**Mesocricetus auratus Uap1, UDP-N-acetylhexosamine pyrophosphorylase isoform X2**

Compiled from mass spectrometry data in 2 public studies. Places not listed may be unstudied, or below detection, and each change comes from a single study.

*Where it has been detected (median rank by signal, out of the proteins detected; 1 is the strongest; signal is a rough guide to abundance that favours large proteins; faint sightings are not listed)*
BHK-21 cells; rank 1100 of 7000 (1 study)
inferior colliculus; rank 3400 of 5000 (1 study)

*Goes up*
hamster BHK-21 fibroblast cells; 4 °C cold exposure vs 37 °C: 1.4x (n=4)